## Mus musculus Ntan1 (Protein N-terminal asparagine amidohydrolase)

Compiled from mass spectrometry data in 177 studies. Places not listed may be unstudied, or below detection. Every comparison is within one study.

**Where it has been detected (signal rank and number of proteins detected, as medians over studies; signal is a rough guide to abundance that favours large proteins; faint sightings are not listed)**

* cardiac outflow tract: no. 1300 of 6200 (1 study)
* nucleus pulposus: no. 1300 of 4300 (1 study)
* cytotoxic T cells: no. 2200 of 6600 (5 studies, 1900 to 2600)
* pluripotent stem cells: no. 2300 of 7000 (1 study)
* activated splenocytes: no. 2100 of 5000 (1 study)
* RAW264.7 cells: no. 2400 of 6200 (1 study)
* lymph node T cells: no. 2700 of 7000 (1 study)
* CGR8 cells: no. 2500 of 6000 (1 study)
* blood progenitor cells: no. 3000 of 8300 (1 study)
* CD8+ T cells: no. 2700 of 6700 (12 studies, middle half 2300 to 3300)
* spinal cord macrophages: no. 3100 of 8400 (1 study)
* induced regulatory T cells: no. 2100 of 3800 (1 study)
* naive CD4+ T cells: no. 2300 of 4200 (2 studies, 1900 to 2700)
* natural killer cells: no. 2400 of 4600 (2 studies, 2000 to 2900)
* T cells: no. 3000 of 6800 (2 studies, 2600 to 3400)
* MH22a cells: no. 2900 of 6300 (1 study)
* small intestine: no. 3000 of 6900 (1 study)
* naive CD8+ T cells: no. 2500 of 4700 (2 studies)
* MIN6 cells: no. 3300 of 8300 (1 study)
* B cells: no. 3000 of 6800 (2 studies, 2700 to 3300)
* subcutaneous adipose tissue: no. 2900 of 6200 (2 studies, 870 to 5000)
* spleen T cells: no. 2200 of 3300 (1 study)
* intestine: no. 2600 of 4500 (1 study)
* spermatogonia: no. 3300 of 7300 (1 study)
* embryo head: no. 3400 of 7400 (1 study)
* C2C12 cells: no. 3100 of 6100 (2 studies, 2900 to 3300)
* visceral adipose tissue: no. 3200 of 6300 (2 studies, 1100 to 5200)
* γδT17 cells: no. 3100 of 6100 (1 study)
* iKras PDAC cells: no. 2900 of 5100 (1 study)
* CD4+ T cells: no. 3300 of 6600 (6 studies, 2000 to 4200)
* cortical astrocytes: no. 3300 of 6500 (1 study)
* C2C12 myotubes: no. 2500 of 3600 (1 study)
* embryonic cerebral cortex: no. 3200 of 6200 (2 studies, 3200 to 3300)
* thymus: no. 3700 of 7800 (3 studies, 2200 to 4600)
* podocytes: no. 3600 of 7400 (1 study)
* embryonic stem cells: no. 3100 of 5300 (11 studies, middle half 2400 to 3400)
* spermatocytes: no. 3500 of 7000 (1 study)
* activated CD4+ T cells: no. 2800 of 4400 (1 study)
* bone marrow: no. 3700 of 7600 (2 studies, 3000 to 4400)
* Hepa 1-6 cells: no. 3800 of 7800 (1 study)
* neuroblastoma tumor: no. 3900 of 8200 (2 studies, 3000 to 4900)
* cortical neurons: no. 3400 of 6200 (4 studies, 2900 to 5900)
* lung fibroblasts: no. 3700 of 7100 (1 study)
* bone marrow-derived macrophages: no. 3500 of 6300 (5 studies, 3100 to 5000)
* LM3 cells: no. 3400 of 5800 (1 study)
* thoracic aorta: no. 4000 of 7900 (1 study)
* LLC cells: no. 3300 of 5500 (1 study)
* posterior presomitic mesoderm: no. 3900 of 7400 (1 study)
* hippocampus: no. 3700 of 6700 (1 study)
* adipose tissue: no. 3600 of 6500 (1 study)
* testis: no. 4400 of 9600 (2 studies, 4100 to 4800)
* glomerulus: no. 3600 of 6300 (1 study)
* spleen: no. 4000 of 7800 (8 studies, middle half 3600 to 4500)
* immortalized bone marrow-derived macrophages: no. 3600 of 6300 (1 study)
* neocortex: no. 3300 of 5100 (1 study)
* B16 cells: no. 3400 of 5600 (1 study)
* forearm bone: no. 3700 of 6400 (1 study)
* Ba/F3 cells: no. 3400 of 5300 (2 studies, 2900 to 3900)
* embryonic fibroblasts: no. 3800 of 6800 (11 studies, middle half 3200 to 4400)
* paw skin: no. 3900 of 6900 (2 studies, 3800 to 4000)
* femur: no. 3700 of 6200 (1 study)
* BV-2 cells: no. 4200 of 8100 (1 study)
* anterior presomitic mesoderm: no. 4100 of 7500 (1 study)
* somites: no. 4100 of 7500 (1 study)
* retinal progenitor cells: no. 3300 of 4700 (1 study)
* large intestine: no. 4000 of 7300 (1 study)
* activated B cells: no. 4200 of 7800 (2 studies, 4000 to 4400)
* gastruloids: no. 3400 of 5000 (1 study)
* pancreatic epithelial cells: no. 3500 of 5400 (1 study)
* NIH-3T3 cells: no. 4000 of 6800 (1 study)
* spleen B cells: no. 3700 of 5900 (2 studies, 3500 to 3900)
* muscle stem cells: no. 3700 of 5900 (2 studies, 3400 to 4000)
* epididymal white adipose tissue: no. 3700 of 5900 (2 studies, 2800 to 4700)
* Th17 cells: no. 3800 of 6000 (1 study)
* hepatoma cells: no. 4600 of 8600 (1 study)
* MutuDC cells: no. 4000 of 6400 (1 study)
* pancreatic cancer organoids: no. 3500 of 5100 (1 study)
* gonadal adipose tissue: no. 4000 of 6400 (1 study)
* preosteoclasts: no. 3700 of 5600 (1 study)
* IMG microglial cells: no. 4400 of 7700 (2 studies, 4100 to 4700)
* ML-1 cells: no. 4200 of 7000 (1 study)
* gonadal white adipocytes: no. 4400 of 7600 (1 study)
* Th2 cells: no. 4200 of 7200 (2 studies, 4200 to 4300)
* AML cells: no. 3800 of 5600 (1 study)
* tenocytes: no. 4000 of 6200 (1 study)
* N9 microglia: no. 4100 of 6300 (1 study)
* mIMCD3 cells: no. 3800 of 5500 (1 study)
* pancreatic cancer cells: no. 4400 of 7100 (1 study)
* subcutaneous white adipose tissue: no. 4100 of 6100 (3 studies, 3200 to 5200)
* pelvis: no. 4100 of 6100 (1 study)
* ovary: no. 4700 of 7900 (1 study)
* brain endothelial cells: no. 4500 of 7200 (1 study)
* bone marrow inflammatory monocytes: no. 4400 of 6700 (1 study)
* primary myoblasts: no. 4100 of 6000 (1 study)
* liver sinusoidal endothelial cells: no. 4300 of 6500 (1 study)
* stomach: no. 4700 of 7700 (3 studies, 4400 to 4900)
* pancreas: no. 4700 of 7400 (2 studies, 4500 to 4800)
* cerebral cortex: no. 4600 of 7000 (1 study)
* hypothalamus: no. 4400 of 6300 (1 study)
* round spermatids: no. 4600 of 7000 (1 study)
* NSC-34 cells: no. 4400 of 6300 (1 study)
* microglia: no. 4700 of 7400 (1 study)
* colon: no. 5300 of 8800 (3 studies, 3100 to 6100)
* cultured microglia: no. 4700 of 7000 (1 study)
* lung: no. 5100 of 8200 (4 studies, 3600 to 6700)
* pancreatic islets: no. 5300 of 8500 (2 studies, 4900 to 5600)
* colon epithelial cells: no. 5100 of 7700 (1 study)
* fibroblasts: no. 5300 of 7900 (1 study)
* kidney: no. 5800 of 9400 (2 studies, 5000 to 6700)
* liver: no. 5800 of 8600 (5 studies, 2300 to 6600)
* brain: no. 6400 of 10000 (2 studies, 5800 to 7000)
* primary neurons: no. 6300 of 9200 (1 study)

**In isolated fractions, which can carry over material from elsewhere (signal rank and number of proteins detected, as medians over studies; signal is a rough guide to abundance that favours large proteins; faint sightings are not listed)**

* bone marrow, cytoplasm: no. 1900 of 7300 (1 study)

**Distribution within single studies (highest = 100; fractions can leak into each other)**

* BV-2 cells 100, cultured microglia 50, microglia 37
* fractions of neural stem cells: cytosol 100, whole 52, nucleus 13

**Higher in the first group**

* B cells purified from lymph nodes of adult C57BL/6 mice; anti-IgM + anti-CD40 + IL-4 (40 h) vs naive: 1.5-fold (n=3)
* mouse kidney medullary (KM) cells; ethanol vs untreated, in wild-type cells: quantified only in WT EtOH (n=3)
* cytoplasmic fraction of livers from 3-month-old C57BL/6 mice; hepatocyte-specific Atg7 knockout vs control: 3.4-fold

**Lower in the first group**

* primary B cells from mouse lymph nodes, activated in culture; LPS + IL-4 stimulation vs naive: 2-fold (n=3)
* membrane fraction of bone marrow cells from INR leukemic mice co-cultured with bone marrow endothelial cells; Compound 27 Elovl1 inhibitor (7 days) vs vehicle: 1.7-fold (n=3)
* brain of C57BL/6J mice; 4 weeks vs 1 week of age: 2.5-fold (n=9)
* primary CD4+ T cells from mice transduced with an empty vector; CD3/CD28 activation for 48 h vs non-stimulated, empty vector: 1.6-fold (n=4)
* mouse embryonic fibroblasts and early iPSC colonies during reprogramming with Yamanaka factors; CYLD-deficient vs wild-type, day 3 of reprogramming: 2-fold (n=3)
* mouse embryonic fibroblasts and early iPSC colonies during reprogramming with Yamanaka factors; CYLD-deficient vs wild-type, day 4 of reprogramming: 1.7-fold (n=3)
* immortalized mouse embryonic fibroblasts; Clpp knockout vs control, both with non-targeting siRNA: quantified only in control (n=3)
* immortalized mouse embryonic fibroblasts; Lonp1 siRNA knockdown (48 h) vs non-targeting siRNA: quantified only in control (n=3)
* immortalized mouse embryonic fibroblasts; Clpp knockout plus Lonp1 knockdown vs control: quantified only in control (n=3)
* mouse E14Tg2a embryonic stem cells; 2iL to serum/LIF for 3 days vs 2iL: 1.7-fold (n=3)
* mouse Hepa1-6 hepatoma cells; 6-AN/Cys@ZIF-8 (24 h) vs untreated: 1.5-fold (n=4)
* intestinal epithelial cells isolated from the colon of mice; wild-type Citrobacter rodentium infection vs uninfected: 1.4-fold (n=2)
* kidney of C57BL/6J mice; 4 weeks vs 1 week of age: 1.8-fold (n=10)
* mouse embryonic fibroblast (MEF) cells; osmotic stress (sucrose 450 mosm/L, 24 h) vs control medium, both Bpgm knockdown: 2.3-fold (n=5)
* sorted male germ cells from mouse testis; early diplotene vs late pachytene spermatocytes: 4.4-fold (n=3)

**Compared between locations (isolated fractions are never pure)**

* mouse neural stem cells; nucleus vs whole cell input: 3.3-fold lower (n=4)
* mouse neural stem cells; nucleus vs cytosol: 6.5-fold lower (n=4)